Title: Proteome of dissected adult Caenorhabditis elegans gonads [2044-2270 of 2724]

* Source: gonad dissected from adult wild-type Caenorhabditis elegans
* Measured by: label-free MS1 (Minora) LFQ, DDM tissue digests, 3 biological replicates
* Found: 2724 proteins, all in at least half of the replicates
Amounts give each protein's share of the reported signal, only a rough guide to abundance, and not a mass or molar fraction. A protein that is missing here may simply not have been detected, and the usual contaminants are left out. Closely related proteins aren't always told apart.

rank,gene,description,amount (ppm),seen_in
2044,mrpl-30,"Mitochondrial Ribosomal Protein, Large",12,3/3
2045,argk-1,arginine kinase,12,2/3
2046,CELE_R05D11.9,Sphingomyelin phosphodiesterase 4,12,3/3
2047,luc-7l3,LUC7 related splicing factor homolog,12,3/3
2048,pinn-4,Peptidyl-prolyl cis-trans isomerase,12,2/3
2049,CELE_T23H2.3,Transcription termination factor 2,12,3/3
2050,CELE_ZK973.1,S1 motif domain-containing protein,12,3/3
2051,CELE_M02H5.8,30S ribosomal protein S15,12,2/3
2052,CELE_R166.2,Cleft lip and palate transmembrane protein 1 homolog,12,3/3
2053,CELE_F57B10.8,Activator of basal transcription 1,12,3/3
2054,vps-28,Vacuolar protein sorting-associated protein 28 homolog,12,3/3
2055,mmcm-1,"Probable methylmalonyl-CoA mutase, mitochondrial",11,3/3
2056,ttr-36,TransThyretin-Related family domain,11,2/3
2057,CELE_T20D3.6,HIG1 domain-containing protein,11,3/3
2058,ssp-34,Sperm-specific class P protein 34,11,2/3
2059,grd-10,Ground-like domain-containing protein,11,2/3
2060,spcs-1,Signal peptidase complex subunit 1,11,3/3
2061,E02H1.6,Adenylate kinase isoenzyme 6 homolog,11,2/3
2062,CELE_Y66D12A.8,STING ER exit protein,11,3/3
2063,csn-1,COP9 signalosome complex subunit 1,11,3/3
2064,ZK1127.5,Probable RNA 3'-terminal phosphate cyclase-like protein,11,3/3
2065,C04F12.5,Activin_recp domain-containing protein,11,3/3
2066,nlp-28,Neuropeptide-like protein 28,11,2/3
2067,unc-45,UNC-45,11,2/3
2068,ral-1,RAL (Ras-related GTPase) homolog,11,3/3
2069,szy-2,Suppressor of ZYg-1,11,2/3
2070,tdp-1,Tar DNA-binding protein homolog 1,11,2/3
2071,CELE_W02D3.12,"Succinate dehydrogenase assembly factor 4, mitochondrial",11,3/3
2072,exc-4,Chloride intracellular channel exc-4,11,2/3
2073,ubc-1,Ubiquitin-conjugating enzyme E2 1,11,2/3
2074,K10D2.5,Uncharacterized protein K10D2.5,11,3/3
2075,cup-2,Derlin-1,11,3/3
2076,far-5,Fatty Acid/Retinol binding protein,11,2/3
2077,B0495.9,Uncharacterized protein B0495.9,11,3/3
2078,CELE_M01B12.4,Ensconsin,11,2/3
2079,popl-1,Ribonucleases P/MRP protein subunit popl-1,11,3/3
2080,gbf-1,Golgi-specific brefeldin A-resistance guanine nucleotide exchange factor 1 homolog,11,3/3
2081,npp-2,Nuclear pore complex protein Nup85,11,3/3
2082,gstk-1,Glutathione S-transferase kappa 1,11,2/3
2083,istr-1,IST1 homolog,11,2/3
2084,tufm-2,"Elongation factor Tu, mitochondrial",11,3/3
2085,cth-1,cystathionine gamma-lyase,11,2/3
2086,hgrs-1,Hepatocyte growth factor-regulated tyrosine kinase substrate,11,3/3
2087,eif-2bdelta,Eukaryotic Initiation Factor,11,3/3
2088,pcyt-1,Putative choline-phosphate cytidylyltransferase,11,2/3
2089,CELE_T09A5.15,Small integral membrane protein 26,11,3/3
2090,F58H1.3,Enolase-phosphatase E1,11,2/3
2091,pcyt-2.1,ethanolamine-phosphate cytidylyltransferase,11,2/3
2092,pho-5,Putative acid phosphatase 5,11,3/3
2093,CELE_Y116A8C.30,NADH dehydrogenase [ubiquinone] 1 alpha subcomplex subunit 12,11,3/3
2094,cas-2,C-CAP/cofactor C-like domain-containing protein,11,3/3
2095,CELE_Y54F10AL.1,GDT1 family protein,11,3/3
2096,let-504,Nkap_C domain-containing protein,11,3/3
2097,F52C9.3,Uncharacterized protein F52C9.3,11,3/3
2098,wbp-11,WW domain-binding protein wbp-11,11,3/3
2099,CELE_F45F2.9,5'-deoxynucleotidase HDDC2,11,2/3
2100,nck-1,NCK (Non-Catalytic region of tyrosine Kinase) adaptor protein family,11,2/3
2101,dhs-23,"DeHydrogenases, Short chain",10,2/3
2102,hxk-3,Phosphotransferase,10,2/3
2103,F29A7.6,Protein F29A7.6,10,3/3
2104,C01G10.9,Methylthioribose-1-phosphate isomerase,10,2/3
2105,lin-65,LIN-65L,10,3/3
2106,klc-1,Kinesin light chain,10,3/3
2107,CELE_F52C12.6,non-specific serine/threonine protein kinase,10,2/3
2108,gip-2,Gamma-tubulin interacting protein 2,10,2/3
2109,clec-41,C-type LECtin,10,2/3
2110,CELE_W09D10.4,Protein phosphatase,10,2/3
2111,lys-4,LYSozyme,10,2/3
2112,CELE_K03B4.1,Seryl-tRNA synthetase,10,3/3
2113,paic-1,Probable multifunctional protein ADE2,10,2/3
2114,odr-8,Ufm1-specific protease,10,3/3
2115,mog-1,Probable pre-mRNA-splicing factor ATP-dependent RNA helicase mog-1,10,3/3
2116,CELE_T20F5.6,RING-type domain-containing protein,10,3/3
2117,ctnb-1,DUF1716 domain-containing protein,10,3/3
2118,ent-1,Equilibrative Nucleoside Transporter,10,3/3
2119,C24B9.3,VWFA domain-containing protein,10,2/3
2120,nbet-1,BET1 homolog,10,3/3
2121,thoc-1,THO Complex (Transcription factor/nuclear export) subunit,10,2/3
2122,CELE_F09E5.7,PI31_Prot_N domain-containing protein,10,2/3
2123,nsun-5,26S rRNA (cytosine-C(5))-methyltransferase nsun-5,10,3/3
2124,CELE_Y45F3A.9,"rRNA methyltransferase 1, mitochondrial",10,3/3
2125,CELE_Y65A5A.2,Glycoprotein,10,3/3
2126,cysl-1,Cysteine synthase 1,10,2/3
2127,CELE_Y73F8A.27,2Fe-2S ferredoxin-type domain-containing protein,10,2/3
2128,fipp-1,Pre-mRNA 3'-end-processing factor FIP1,10,3/3
2129,glod-4,Glyoxalase 1,10,2/3
2130,coh-3,Rad21_Rec8 domain-containing protein,10,3/3
2131,arx-5,Probable actin-related protein 2/3 complex subunit 3,10,3/3
2132,lpd-2,LiPid Depleted,10,3/3
2133,CELE_R04F11.5,Mitochondrial import inner membrane translocase subunit Tim29,10,3/3
2134,inx-8,Innexin-8,9.9,3/3
2135,szy-20,Suppressor of zyg-1 protein 20,9.9,2/3
2136,CELE_F30F8.9,LETM1 domain-containing protein,9.9,3/3
2137,C23G10.2,RutC family protein C23G10.2,9.9,2/3
2138,tba-4,Tubulin alpha chain,9.8,2/3
2139,mrps-21,"Mitochondrial Ribosomal Protein, Small",9.8,3/3
2140,CELE_Y105C5B.15,Purple acid phosphatase,9.8,2/3
2141,itsn-1,ITSN (Intersectin) family,9.8,2/3
2142,vha-14,V-type proton ATPase subunit D,9.7,3/3
2143,CELE_Y14H12B.2,SPK domain-containing protein,9.7,3/3
2144,ufbp-1,DDRGK domain-containing protein 1,9.7,3/3
2145,oxa-1,OXA mitochondrial inner membrane insertase homolog,9.7,3/3
2146,C25H3.3,4HBT domain-containing protein,9.7,3/3
2147,CELE_F02E9.10,WD_REPEATS_REGION domain-containing protein,9.7,3/3
2148,CELE_F54E12.2,Transcription termination factor 2,9.6,3/3
2149,agxt-1,Alanine--glyoxylate aminotransferase,9.6,2/3
2150,metl-17,MEthylTransferase Like,9.6,2/3
2151,CELE_H21P03.2,Non-structural maintenance of chromosomes element 4,9.6,3/3
2152,xpb-1,General transcription and DNA repair factor IIH helicase subunit XPB,9.5,2/3
2153,ify-1,Securin-like protein,9.5,2/3
2154,CELE_Y97E10AR.6,BSD domain-containing protein,9.5,2/3
2155,mage-1,Melanoma-Associated-antiGEn homolog,9.5,3/3
2156,ttr-35,TransThyretin-Related family domain,9.4,3/3
2157,lec-12,Galectin,9.4,3/3
2158,C50F4.16,Nudix hydrolase domain-containing protein,9.3,2/3
2159,nemp-1,Nuclear envelope integral membrane protein,9.3,2/3
2160,gtf-2f1,Transcription initiation factor IIF subunit alpha,9.2,3/3
2161,allo-1,Allophagy receptor allo-1,9.2,3/3
2162,CELE_F49C12.9,UBA domain-containing protein,9.2,2/3
2163,mics-1,Mitochondrial scaffolding protein 1,9.2,3/3
2164,CELE_F07A11.5,Ribokinase,9.2,2/3
2165,elo-6,Long chain fatty acid elongase 6,9.2,3/3
2166,CELE_Y50D4C.3,Tudor domain-containing protein,9.1,3/3
2167,mrps-18a,"Mitochondrial Ribosomal Protein, Small",9.1,3/3
2168,sft-4,Surfeit locus protein 4 homolog,9.1,3/3
2169,arl-1,ADP-ribosylation factor-like protein 1,9.1,3/3
2170,swsn-3,HMG box domain-containing protein,9.1,3/3
2171,unc-32,V-type proton ATPase 116 kDa subunit a 1,9,3/3
2172,pir-2,Probable tyrosine-protein phosphatase pir-2,9,3/3
2173,fahd-1,"Oxaloacetate tautomerase fahd-1, mitochondrial",8.9,3/3
2174,gla-3,C3H1-type domain-containing protein,8.9,3/3
2175,mek-2,Dual specificity mitogen-activated protein kinase kinase mek-2,8.9,2/3
2176,lin-40,DIOX_N domain-containing protein,8.9,2/3
2177,scm-1,Secretory carrier-associated membrane protein,8.9,3/3
2178,nfx-1,Transcriptional repressor NF-X1 homolog,8.9,3/3
2179,CELE_F18A1.7,CPG4 domain-containing protein,8.9,3/3
2180,inx-14,Innexin-14,8.9,3/3
2181,spr-5,Lysine-specific histone demethylase 1,8.8,3/3
2182,ubxn-6,UBX domain-containing protein 6,8.8,3/3
2183,cks-1,Cyclin-dependent kinases regulatory subunit,8.8,3/3
2184,CELE_Y71F9AL.12,UAE_UbL domain-containing protein,8.8,3/3
2185,CELE_F10A3.17,FTH domain-containing protein,8.7,2/3
2186,fask-1,FASt (FAST) Kinase related,8.7,3/3
2187,cpsf-3,Cleavage and Polyadenylation Specificity Factor,8.7,3/3
2188,CELE_F20D1.3,Protein Skeletor,8.7,3/3
2189,lis-1,Lissencephaly-1 homolog,8.7,3/3
2190,B0336.13,Transcription initiation factor IIA small chain homolog,8.7,2/3
2191,set-27,protein-histidine N-methyltransferase,8.7,2/3
2192,smk-1,SMK-1 domain-containing protein,8.6,2/3
2193,ulp-1,Sentrin-specific protease,8.6,3/3
2194,CELE_T04G9.7,DUF148 domain-containing protein,8.6,3/3
2195,CELE_Y106G6H.14,SH3 domain-containing protein,8.6,2/3
2196,R05G6.4,Nitric oxide synthase-interacting protein homolog,8.6,3/3
2197,smu-2,Smu-2 suppressor of mec-8 and unc-52 protein,8.6,3/3
2198,C28C12.12,DUF4806 domain-containing protein,8.6,3/3
2199,mrpl-32,Large ribosomal subunit protein bL32m,8.5,3/3
2200,inx-22,Innexin,8.5,2/3
2201,C01G10.7,HpcH_HpaI domain-containing protein,8.5,3/3
2202,sec-24.2,Yeast SEC homolog,8.5,2/3
2203,gpa-16,Guanine nucleotide-binding protein alpha-16 subunit,8.4,3/3
2204,ceh-44,Homeobox protein cut-like ceh-44,8.4,3/3
2205,ttr-8,TransThyretin-Related family domain,8.4,2/3
2206,CELE_T09B4.2,Torsin-1B,8.4,3/3
2207,CELE_T05F1.2,F-box associated domain-containing protein,8.4,3/3
2208,pqn-80,HUN domain-containing protein,8.4,2/3
2209,ubr-1,E3 ubiquitin-protein ligase ubr-1,8.4,2/3
2210,CELE_H14E04.2,Nucleoside phosphorylase domain-containing protein,8.3,3/3
2211,adh-1,Alcohol dehydrogenase 1,8.3,2/3
2212,ego-1,RNA-directed RNA polymerase,8.3,2/3
2213,CELE_F08F8.7,Ribulose-phosphate 3-epimerase,8.3,2/3
2214,tln-1,Talin,8.3,3/3
2215,elpc-2,Elongator complex protein 2,8.3,2/3
2216,mog-3,Masculinisation Of Germline,8.3,3/3
2217,C27F2.4,Methyltransferase BUD23,8.3,3/3
2218,fntb-1,Protein farnesyltransferase subunit beta,8.2,2/3
2219,C30H6.8,Thioredoxin domain-containing protein,8.2,3/3
2220,B0495.7,Putative endoplasmic reticulum metallopeptidase 1-A,8.2,3/3
2221,CELE_Y75B8A.25,RanBD1 domain-containing protein,8.1,3/3
2222,nhl-2,NHL (Ring finger b-box coiled coil) domain containing,8.1,3/3
2223,smc-6,Structural maintenance of chromosomes protein 6 homolog smc-6,8.1,3/3
2224,tin-10,Mitochondrial import inner membrane translocase subunit Tim10,8.1,3/3
2225,rbpl-1,Retinoblastoma Binding Protein Like,8.1,3/3
2226,CELE_Y69H2.7,ATP-dependent DNA helicase,8,2/3
2227,gtf-2h1,General Transcription Factor homolog,8,3/3
2228,lmtr-5,Late endosomal/lysosomal adaptor and MAPK and MTOR activator 5,8,3/3
2229,coq-6,"Ubiquinone biosynthesis monooxygenase COQ6, mitochondrial",8,2/3
2230,dao-3,methenyltetrahydrofolate cyclohydrolase,8,2/3
2231,erl-1,Erlin,8,2/3
2232,sup-35,C2H2-type domain-containing protein,8,2/3
2233,phip-1,Protein HIstidine Phosphatase,8,2/3
2234,tofu-2,Schlafen-like protein 2,8,3/3
2235,pnc-1,Isochorismatase domain-containing protein,7.9,2/3
2236,C04F5.8,Methyltransferase domain-containing protein,7.9,2/3
2237,tdc-1,Tyrosine decarboxylase,7.9,3/3
2238,cyk-4,CYtoKinesis defect,7.9,3/3
2239,knl-3,Kinetochore NuLl,7.9,3/3
2240,C29H12.2,TPT domain-containing protein,7.9,2/3
2241,pab-2,Polyadenylate-binding protein,7.9,3/3
2242,wdr-5.1,WD repeat-containing protein wdr-5.1,7.9,3/3
2243,snx-1,PX domain-containing protein,7.8,3/3
2244,C07A12.7,GAT domain-containing protein,7.8,2/3
2245,prmt-7,Protein arginine N-methyltransferase 7,7.8,2/3
2246,rsr-2,SRRM2 protein homolog rsr-2,7.8,3/3
2247,CELE_Y37E11AM.4,Ribonuclease P,7.8,3/3
2248,CELE_Y41C4A.9,Digestive organ expansion factor homolog,7.8,3/3
2249,CELE_F25H9.7,Succinate dehydrogenase assembly factor 3,7.8,2/3
2250,cas-1,C-CAP/cofactor C-like domain-containing protein,7.7,2/3
2251,C45G9.5,Uncharacterized protein C45G9.5,7.7,2/3
2252,cpr-4,Cathepsin B-like cysteine proteinase 4,7.7,3/3
2253,CELE_F46B6.5,LisH domain-containing protein,7.7,3/3
2254,CELE_ZK616.3,CHCH domain-containing protein,7.7,3/3
2255,cdap-2,CD2AP homolog,7.7,2/3
2256,CELE_F39H2.3,GCV_T domain-containing protein,7.7,2/3
2257,rab-18,Ras-related protein Rab-18,7.7,3/3
2258,sec-31,WD_REPEATS_REGION domain-containing protein,7.7,3/3
2259,mop-25.2,MO25-like protein 2,7.6,2/3
2260,ppfr-2,Protein Phosphatase Four Regulatory subunit,7.6,2/3
2261,bub-3,Mitotic checkpoint protein bub-3,7.6,3/3
2262,ncs-2,Neuronal calcium sensor 2,7.6,2/3
2263,sur-6,Serine/threonine-protein phosphatase 2A regulatory subunit sur-6,7.6,2/3
2264,Y45G12B.3,"L-2-hydroxyglutarate dehydrogenase, mitochondrial",7.6,2/3
2265,tsg-101,Tumor Susceptibility Gene homolog,7.6,2/3
2266,rpb-7,DNA-directed RNA polymerase II subunit RPB7,7.5,3/3
2267,CELE_F13H8.3,IU_nuc_hydro domain-containing protein,7.5,2/3
2268,alh-10,Aldedh domain-containing protein,7.5,2/3
2269,hrg-7,Aspartic protease 10,7.5,2/3
2270,ssl-1,Helicase ssl-1,7.4,2/3